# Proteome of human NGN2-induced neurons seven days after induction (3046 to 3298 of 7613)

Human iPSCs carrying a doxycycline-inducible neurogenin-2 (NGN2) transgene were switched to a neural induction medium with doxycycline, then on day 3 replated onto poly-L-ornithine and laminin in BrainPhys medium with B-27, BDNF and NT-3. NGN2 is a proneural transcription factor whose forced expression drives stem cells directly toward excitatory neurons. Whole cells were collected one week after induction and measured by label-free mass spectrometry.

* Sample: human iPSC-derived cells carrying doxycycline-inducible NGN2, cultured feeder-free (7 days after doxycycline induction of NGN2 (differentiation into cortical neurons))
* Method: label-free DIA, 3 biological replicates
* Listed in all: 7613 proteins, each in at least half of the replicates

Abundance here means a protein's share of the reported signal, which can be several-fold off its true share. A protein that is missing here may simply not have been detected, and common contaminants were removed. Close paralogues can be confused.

3046. Ras-related protein Rab-9A (RAB9A) | 33 ppm
3047. Proteasomal ATPase-associated factor 1 (PAAF1) | 33 ppm
3048. Rab-like protein 2A (RABL2A) | 33 ppm
3049. Pre-B-cell leukemia transcription factor-interacting protein 1 (PBXIP1) | 33 ppm
3050. Glutamate--cysteine ligase catalytic subunit (GCLC) | 33 ppm
3051. Ras-related GTP-binding protein A (RRAGA) | 33 ppm
3052. Synaptosomal-associated protein 29 (SNAP29) | 33 ppm
3053. Glutathione hydrolase 1 proenzyme (GGT1) | 33 ppm
3054. Active breakpoint cluster region-related protein (ABR) | 33 ppm
3055. RNA polymerase II subunit A C-terminal domain phosphatase (CTDP1) | 33 ppm
3056. Ras-associated and pleckstrin homology domains-containing protein 1 (RAPH1) | 33 ppm
3057. Histone chaperone ASF1B (ASF1B) | 33 ppm
3058. Retinol dehydrogenase 14 (RDH14) | 33 ppm
3059. Syntaxin-binding protein 5 (STXBP5) | 33 ppm
3060. Bifunctional peptidase and arginyl-hydroxylase JMJD5 (KDM8) | 33 ppm
3061. E3 ubiquitin-protein ligase RNF5 (RNF5) | 33 ppm
3062. Solute carrier family 53 member 1 (XPR1) | 33 ppm
3063. Splicing regulator ARVCF (ARVCF) | 32 ppm
3064. Diacylglycerol lipase-beta (DAGLB) | 32 ppm
3065. Arylsulfatase A (ARSA) | 32 ppm
3066. Cytochrome b (MT-CYB) | 32 ppm
3067. Set1/Ash2 histone methyltransferase complex subunit ASH2 (ASH2L) | 32 ppm
3068. Putative RNA-binding protein 15B (RBM15B) | 32 ppm
3069. Kinesin heavy chain isoform 5A (KIF5A) | 32 ppm
3070. Golgi membrane protein 1 (GOLM1) | 32 ppm
3071. CTTNBP2 N-terminal-like protein (CTTNBP2NL) | 32 ppm
3072. Vacuolar protein sorting-associated protein 52 homolog (VPS52) | 32 ppm
3073. DNA mismatch repair protein Msh3 (MSH3) | 32 ppm
3074. Protein phosphatase 1 regulatory subunit 1A (PPP1R1A) | 32 ppm
3075. Metaxin-3 (MTX3) | 32 ppm
3076. Midasin (MDN1) | 32 ppm
3077. Bromodomain-containing protein 3 (BRD3) | 32 ppm
3078. Phosphatidylinositol-3-phosphate phosphatase MTMR1 (MTMR1) | 32 ppm
3079. Reticulon-4 receptor-like 2 (RTN4RL2) | 32 ppm
3080. Vesicle-associated membrane protein 2 (VAMP2) | 32 ppm
3081. Bis(monoacylglycero)phosphate synthase CLN5 (CLN5) | 32 ppm
3082. Ribosomal RNA small subunit methyltransferase NEP1 (EMG1) | 32 ppm
3083. Immunoglobulin superfamily member 8 (IGSF8) | 32 ppm
3084. Thiopurine S-methyltransferase (TPMT) | 32 ppm
3085. Cysteine protease ATG4B (ATG4B) | 32 ppm
3086. Polypeptide N-acetylgalactosaminyltransferase 1 (GALNT1) | 32 ppm
3087. Prostamide/prostaglandin F synthase (PRXL2B) | 32 ppm
3088. Serine/threonine-protein kinase B-raf (BRAF) | 32 ppm
3089. Vezatin (VEZT) | 32 ppm
3090. Synapsin-1 (SYN1) | 32 ppm
3091. Inositol hexakisphosphate and diphosphoinositol-pentakisphosphate kinase 1 (PPIP5K1) | 32 ppm
3092. Ankyrin-3 (ANK3) | 32 ppm
3093. Synaptojanin-1 (SYNJ1) | 32 ppm
3094. Negative elongation factor C/D (NELFCD) | 32 ppm
3095. Transducin-like enhancer protein 3 (TLE3) | 32 ppm
3096. Vesicle transport protein SEC20 (BNIP1) | 32 ppm
3097. TNF receptor-associated factor 6 (TRAF6) | 32 ppm
3098. Signal peptidase complex catalytic subunit SEC11C (SEC11C) | 32 ppm
3099. Dedicator of cytokinesis protein 3 (DOCK3) | 32 ppm
3100. Neuron navigator 2 (NAV2) | 32 ppm
3101. Erlin-1 (ERLIN1) | 32 ppm
3102. DNA-3-methyladenine glycosylase (MPG) | 32 ppm
3103. Protein kinase C alpha type (PRKCA) | 32 ppm
3104. mRNA-capping enzyme (RNGTT) | 32 ppm
3105. NADH dehydrogenase [ubiquinone] 1 alpha subcomplex subunit 11 (NDUFA11) | 32 ppm
3106. WD repeat-containing protein 46 (WDR46) | 32 ppm
3107. RAC-gamma serine/threonine-protein kinase (AKT3) | 32 ppm
3108. Trafficking protein particle complex subunit 12 (TRAPPC12) | 32 ppm
3109. Protein GPR107 (GPR107) | 32 ppm
3110. Xaa-Pro aminopeptidase 3 (XPNPEP3) | 32 ppm
3111. Spliceosome-associated protein CWC15 homolog (CWC15) | 32 ppm
3112. Proto-oncogene tyrosine-protein kinase receptor Ret (RET) | 32 ppm
3113. Pre-mRNA-splicing factor 38B (PRPF38B) | 32 ppm
3114. Ataxin-3 (ATXN3) | 32 ppm
3115. Transmembrane protein 9B (TMEM9B) | 31 ppm
3116. T-complex protein 11-like protein 1 (TCP11L1) | 31 ppm
3117. Esterase OVCA2 (OVCA2) | 31 ppm
3118. Serine incorporator 1 (SERINC1) | 31 ppm
3119. NADP-dependent malic enzyme, mitochondrial (ME3) | 31 ppm
3120. Regulation of nuclear pre-mRNA domain-containing protein 2 (RPRD2) | 31 ppm
3121. Ubiquitin conjugation factor E4 B (UBE4B) | 31 ppm
3122. Nucleolar protein 11 (NOL11) | 31 ppm
3123. Ataxin-7-like protein 3B (ATXN7L3B) | 31 ppm
3124. Serine/threonine-protein kinase TAO2 (TAOK2) | 31 ppm
3125. Serine-protein kinase ATM (ATM) | 31 ppm
3126. Sorting nexin-5 (SNX5) | 31 ppm
3127. Proteasome assembly chaperone 1 (PSMG1) | 31 ppm
3128. Phospholipid-transporting ATPase IH (ATP11A) | 31 ppm
3129. Palmitoyltransferase ZDHHC13 (ZDHHC13) | 31 ppm
3130. WD repeat and FYVE domain-containing protein 1 (WDFY1) | 31 ppm
3131. Neurofibromin (NF1) | 31 ppm
3132. Methylenetetrahydrofolate reductase (NADPH) (MTHFR) | 31 ppm
3133. DNA-directed RNA polymerases I, II, and III subunit RPABC1 (POLR2E) | 31 ppm
3134. Tyrosine-protein phosphatase non-receptor type 9 (PTPN9) | 31 ppm
3135. Spindlin-1 (SPIN1) | 31 ppm
3136. Dolichyldiphosphatase 1 (DOLPP1) | 31 ppm
3137. Serpin B8 (SERPINB8) | 31 ppm
3138. Protein rogdi homolog (ROGDI) | 31 ppm
3139. c-Myc-binding protein (MYCBP) | 31 ppm
3140. Regulatory-associated protein of mTOR (RPTOR) | 31 ppm
3141. F-box/WD repeat-containing protein 11 (FBXW11) | 31 ppm
3142. Telomere length regulation protein TEL2 homolog (TELO2) | 31 ppm
3143. Nucleolar protein 16 (NOP16) | 31 ppm
3144. Guided entry of tail-anchored proteins factor CAMLG (CAMLG) | 31 ppm
3145. Iron-sulfur cluster assembly enzyme ISCU (ISCU) | 31 ppm
3146. Serine/threonine-protein kinase 38 (STK38) | 31 ppm
3147. Myeloid leukemia factor 2 (MLF2) | 31 ppm
3148. Syntaxin-8 (STX8) | 31 ppm
3149. Trafficking protein particle complex subunit 9 (TRAPPC9) | 31 ppm
3150. Squalene monooxygenase (SQLE) | 31 ppm
3151. Titin (TTN) | 31 ppm
3152. Protein cereblon (CRBN) | 31 ppm
3153. Conserved oligomeric Golgi complex subunit 4 (COG4) | 31 ppm
3154. Medium-chain acyl-CoA ligase ACSF2, mitochondrial (ACSF2) | 31 ppm
3155. Tripartite motif-containing protein 3 (TRIM3) | 31 ppm
3156. Zinc finger CCCH domain-containing protein 15 (ZC3H15) | 31 ppm
3157. MORC family CW-type zinc finger protein 3 (MORC3) | 31 ppm
3158. Serine/threonine-protein kinase Nek9 (NEK9) | 31 ppm
3159. Cytospin-A (SPECC1L) | 31 ppm
3160. Rab proteins geranylgeranyltransferase component A 2 (CHML) | 31 ppm
3161. TGF-beta-activated kinase 1 and MAP3K7-binding protein 1 (TAB1) | 31 ppm
3162. Protein CutA (CUTA) | 31 ppm
3163. Tetratricopeptide repeat protein 28 (TTC28) | 31 ppm
3164. Myotubularin-related protein 5 (SBF1) | 31 ppm
3165. Probable ATP-dependent RNA helicase DDX49 (DDX49) | 31 ppm
3166. Palmitoyl-protein thioesterase 1 (PPT1) | 31 ppm
3167. E3 ubiquitin-protein ligase MGRN1 (MGRN1) | 31 ppm
3168. Histidine--tRNA ligase, mitochondrial (HARS2) | 31 ppm
3169. Probable ATP-dependent RNA helicase DHX35 (DHX35) | 31 ppm
3170. Mitochondrial inner membrane protein OXA1L (OXA1L) | 30 ppm
3171. COMM domain-containing protein 2 (COMMD2) | 30 ppm
3172. Armadillo repeat-containing protein 8 (ARMC8) | 30 ppm
3173. Thioredoxin reductase-like selenoprotein T (SELENOT) | 30 ppm
3174. Ribosomal RNA-processing protein 8 (RRP8) | 30 ppm
3175. Protein ELYS (AHCTF1) | 30 ppm
3176. Patatin-like phospholipase domain-containing protein 6 (PNPLA6) | 30 ppm
3177. Serine protease HTRA2, mitochondrial (HTRA2) | 30 ppm
3178. Cullin-4A (CUL4A) | 30 ppm
3179. Golgin subfamily A member 3 (GOLGA3) | 30 ppm
3180. Tropomyosin alpha-1 chain (TPM1) | 30 ppm
3181. Bromodomain and WD repeat-containing protein 3 (BRWD3) | 30 ppm
3182. Bifunctional arginine demethylase and lysyl-hydroxylase JMJD6 (JMJD6) | 30 ppm
3183. Regulation of nuclear pre-mRNA domain-containing protein 1A (RPRD1A) | 30 ppm
3184. Small ribosomal subunit protein uS11m (MRPS11) | 30 ppm
3185. Transmembrane emp24 domain-containing protein 5 (TMED5) | 30 ppm
3186. Nipped-B-like protein (NIPBL) | 30 ppm
3187. TBC1 domain family member 10B (TBC1D10B) | 30 ppm
3188. Peptidyl-prolyl cis-trans isomerase F, mitochondrial (PPIF) | 30 ppm
3189. Lysine-specific demethylase 3B (KDM3B) | 30 ppm
3190. Protein YIPF4 (YIPF4) | 30 ppm
3191. Ubiquitin-like domain-containing CTD phosphatase 1 (UBLCP1) | 30 ppm
3192. Endoplasmic reticulum metallopeptidase 1 (ERMP1) | 30 ppm
3193. Rapamycin-insensitive companion of mTOR (RICTOR) | 30 ppm
3194. Probable ATP-dependent RNA helicase DDX56 (DDX56) | 30 ppm
3195. RISC-loading complex subunit TARBP2 (TARBP2) | 30 ppm
3196. Epsin-1 (EPN1) | 30 ppm
3197. Activating signal cointegrator 1 complex subunit 2 (ASCC2) | 30 ppm
3198. Programmed cell death protein 2-like (PDCD2L) | 30 ppm
3199. Cohesin subunit SA-2 (STAG2) | 30 ppm
3200. Transcription factor Gibbin (AHDC1) | 30 ppm
3201. Mediator of RNA polymerase II transcription subunit 1 (MED1) | 30 ppm
3202. Dyslexia-associated protein KIAA0319-like protein (KIAA0319L) | 30 ppm
3203. LYR motif-containing protein 4 (LYRM4) | 30 ppm
3204. Trafficking protein particle complex subunit 2-like protein (TRAPPC2L) | 30 ppm
3205. Arginine/serine-rich coiled-coil protein 2 (RSRC2) | 30 ppm
3206. Rho-associated protein kinase 1 (ROCK1) | 30 ppm
3207. Nucleolar protein 9 (NOP9) | 30 ppm
3208. Protein FAM210A (FAM210A) | 30 ppm
3209. Sorting nexin-17 (SNX17) | 30 ppm
3210. Proteasome activator complex subunit 4 (PSME4) | 30 ppm
3211. Ras-related protein Rap-2a (RAP2A) | 30 ppm
3212. E3 ubiquitin-protein ligase RNF126 (RNF126) | 30 ppm
3213. Protein PRRC2B (PRRC2B) | 30 ppm
3214. ATPase family AAA domain-containing protein 3B (ATAD3B) | 30 ppm
3215. Wolframin (WFS1) | 30 ppm
3216. THO complex subunit 7 (THOC7) | 30 ppm
3217. Ufm1-specific protease 2 (UFSP2) | 30 ppm
3218. Inactive tyrosine-protein kinase 7 (PTK7) | 30 ppm
3219. Protein phosphatase 1H (PPM1H) | 30 ppm
3220. NPC intracellular cholesterol transporter 1 (NPC1) | 30 ppm
3221. Succinate dehydrogenase [ubiquinone] cytochrome b small subunit, mitochondrial (SDHD) | 30 ppm
3222. Ubiquinone biosynthesis protein COQ9, mitochondrial (COQ9) | 30 ppm
3223. Glycogenin-1 (GYG1) | 30 ppm
3224. Mitochondrial ribonuclease P catalytic subunit (PRORP) | 30 ppm
3225. Calcineurin subunit B type 1 (PPP3R1) | 30 ppm
3226. Cyclin-dependent kinase 6 (CDK6) | 30 ppm
3227. Kinesin-associated protein 3 (KIFAP3) | 30 ppm
3228. Mothers against decapentaplegic homolog 4 (SMAD4) | 30 ppm
3229. Double-strand-break repair protein rad21 homolog (RAD21) | 29 ppm
3230. Protein S100-A13 (S100A13) | 29 ppm
3231. Supervillin (SVIL) | 29 ppm
3232. Charged multivesicular body protein 7 (CHMP7) | 29 ppm
3233. Calmodulin-regulated spectrin-associated protein 1 (CAMSAP1) | 29 ppm
3234. Protein arginine methyltransferase NDUFAF7, mitochondrial (NDUFAF7) | 29 ppm
3235. UV excision repair protein RAD23 homolog A (RAD23A) | 29 ppm
3236. Zinc finger CCCH domain-containing protein 7B (ZC3H7B) | 29 ppm
3237. Hydroxysteroid dehydrogenase-like protein 2 (HSDL2) | 29 ppm
3238. Pericentriolar material 1 protein (PCM1) | 29 ppm
3239. Nucleolar complex protein 4 homolog (NOC4L) | 29 ppm
3240. Geranylgeranyl transferase type-2 subunit alpha (RABGGTA) | 29 ppm
3241. Beta-1,4-glucuronyltransferase 1 (B4GAT1) | 29 ppm
3242. Transmembrane protein 214 (TMEM214) | 29 ppm
3243. Glutathione hydrolase 7 (GGT7) | 29 ppm
3244. Protein MAK16 homolog (MAK16) | 29 ppm
3245. TBC1 domain family member 15 (TBC1D15) | 29 ppm
3246. Leucyl-cystinyl aminopeptidase (LNPEP) | 29 ppm
3247. Lysine-specific demethylase 4B (KDM4B) | 29 ppm
3248. DNA repair protein XRCC4 (XRCC4) | 29 ppm
3249. Cytochrome b5 type B (CYB5B) | 29 ppm
3250. HCLS1-binding protein 3 (HS1BP3) | 29 ppm
3251. Pumilio homolog 3 (PUM3) | 29 ppm
3252. Golgin subfamily A member 7 (GOLGA7) | 29 ppm
3253. Kanadaptin (SLC4A1AP) | 29 ppm
3254. Fumarylacetoacetase (FAH) | 29 ppm
3255. Pre-rRNA-processing protein TSR1 homolog (TSR1) | 29 ppm
3256. SR-related and CTD-associated factor 4 (SCAF4) | 29 ppm
3257. WD repeat domain phosphoinositide-interacting protein 2 (WIPI2) | 29 ppm
3258. Importin-8 (IPO8) | 29 ppm
3259. Paxillin (PXN) | 29 ppm
3260. Polymerase delta-interacting protein 3 (POLDIP3) | 29 ppm
3261. DIS3-like exonuclease 2 (DIS3L2) | 29 ppm
3262. Putative GTP-binding protein 6 (GTPBP6) | 29 ppm
3263. tRNA (guanine(37)-N(1))-methyltransferase (TRMT5) | 29 ppm
3264. Beta-mannosidase (MANBA) | 29 ppm
3265. BRISC and BRCA1-A complex member 2 (BABAM2) | 29 ppm
3266. Poly(A) RNA polymerase, mitochondrial (MTPAP) | 29 ppm
3267. Chromodomain-helicase-DNA-binding protein 8 (CHD8) | 29 ppm
3268. Tetratricopeptide repeat protein 7B (TTC7B) | 29 ppm
3269. Endophilin-A2 (SH3GL1) | 29 ppm
3270. Phosphatidylinositol 5-phosphate 4-kinase type-2 alpha (PIP4K2A) | 29 ppm
3271. DnaJ homolog subfamily C member 9 (DNAJC9) | 29 ppm
3272. Queuine tRNA-ribosyltransferase catalytic subunit 1 (QTRT1) | 29 ppm
3273. Phosphatidylinositol 3,4,5-trisphosphate-dependent Rac exchanger 1 protein (PREX1) | 29 ppm
3274. Selenoprotein S (SELENOS) | 29 ppm
3275. Integrin alpha-7 (ITGA7) | 29 ppm
3276. Coiled-coil domain-containing protein 22 (CCDC22) | 29 ppm
3277. Phosducin-like protein (PDCL) | 29 ppm
3278. Zinc finger MYM-type protein 4 (ZMYM4) | 29 ppm
3279. Bifunctional epoxide hydrolase 2 (EPHX2) | 29 ppm
3280. Ribosome biogenesis protein WDR12 (WDR12) | 29 ppm
3281. Ribonuclease H2 subunit A (RNASEH2A) | 29 ppm
3282. RNA 2'-O-methyltransferase FBLL1 (FBLL1) | 29 ppm
3283. Nuclear respiratory factor 1 (NRF1) | 29 ppm
3284. Cell division cycle protein 16 homolog (CDC16) | 29 ppm
3285. Dolichol-phosphate mannosyltransferase subunit 3 (DPM3) | 29 ppm
3286. Dedicator of cytokinesis protein 4 (DOCK4) | 29 ppm
3287. Regulating synaptic membrane exocytosis protein 3 (RIMS3) | 29 ppm
3288. U6 snRNA-associated Sm-like protein LSm5 (LSM5) | 29 ppm
3289. Phosphatidylinositol 4-kinase type 2-alpha (PI4K2A) | 29 ppm
3290. Regulator of G-protein signaling 10 (RGS10) | 29 ppm
3291. Chitobiosyldiphosphodolichol beta-mannosyltransferase (ALG1) | 29 ppm
3292. Golgi pH regulator A (GPR89A/GPR89B) | 29 ppm
3293. Diphosphoinositol polyphosphate phosphohydrolase 2 (NUDT4) | 28 ppm
3294. Rho-associated protein kinase 2 (ROCK2) | 28 ppm
3295. GPI-anchor transamidase (PIGK) | 28 ppm
3296. Clusterin (CLU) | 28 ppm
3297. Insulin-like growth factor 1 receptor (IGF1R) | 28 ppm
3298. Pleiotropic regulator 1 (PLRG1) | 28 ppm